== Ran GTPase activating protein 1 (RANGAP1) in Sus scrofa ==

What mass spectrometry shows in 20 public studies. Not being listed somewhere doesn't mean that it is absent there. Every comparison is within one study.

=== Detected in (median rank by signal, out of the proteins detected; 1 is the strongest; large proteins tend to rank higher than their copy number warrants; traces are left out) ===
  pancreatic ductal organoids	no. 1100 of 8300 (1 study)
  skeletal muscle	no. 940 of 3000 (1 study)
  endometrium	no. 1400 of 5100 (1 study)
  IPEC-J2 cells (Sus scrofa with Salmonella enterica)	no. 910 of 2100 (1 study)
  IPEC-J2 cells	no. 920 of 2000 (1 study)
  anterior pituitary cells	no. 1700 of 6400 (1 study)
  pancreas	no. 1900 of 6500 (2 studies, 1700 to 2100)
  liver	no. 1800 of 5600 (1 study)
  caudate nucleus	no. 2000 of 5100 (1 study)
  cerebral cortex	no. 1900 of 4600 (1 study)
  pituitary gland	no. 2300 of 6400 (1 study)
  peripheral blood mononuclear cells	no. 1600 of 2800 (1 study)
  airway leukocytes	no. 1500 of 2400 (1 study)
  duodenum	no. 1800 of 3500 (1 study)
  stomach pylorus	no. 1800 of 3000 (1 study)
  lung	no. 2200 of 4200 (2 studies, 1600 to 2800)
  jejunum	no. 2100 of 3500 (1 study)
  granulosa cells	no. 2000 of 3100 (1 study)
  lung lower lobe	no. 2100 of 3200 (1 study)
  lung	no. 2500 of 4600 (1 study)
  kidney	no. 2200 of 3300 (1 study)
  ileum	no. 2300 of 3300 (1 study)
  longissimus dorsi muscle	no. 3000 of 5100 (1 study)
  left atrium	no. 3400 of 5200 (1 study)
  left ventricle	no. 3500 of 5000 (1 study)
  right atrium	no. 3600 of 5200 (1 study)